## CPSF3 (Cleavage and polyadenylation specific factor 3), Sus scrofa

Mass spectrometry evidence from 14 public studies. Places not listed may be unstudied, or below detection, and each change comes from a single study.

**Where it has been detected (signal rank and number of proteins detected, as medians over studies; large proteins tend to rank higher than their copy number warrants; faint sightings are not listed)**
• pancreatic ductal organoids  no. 2700 of 8300 (1 study)
• lung  no. 2100 of 4600 (1 study)
• pancreas  no. 2500 of 6500 (2 studies, 1800 to 3100)
• lung  no. 2600 of 6100 (1 study)
• peripheral blood mononuclear cells  no. 1800 of 2800 (1 study)
• granulosa cells  no. 2100 of 3700 (2 studies, 2000 to 2200)
• cecum  no. 2100 of 3500 (1 study)
• endometrium  no. 2600 of 5100 (1 study)
• liver  no. 3300 of 5600 (1 study)
• anterior pituitary cells  no. 3600 of 6400 (1 study)
• caudate nucleus  no. 3400 of 5100 (1 study)
• pituitary gland  no. 4100 of 6400 (1 study)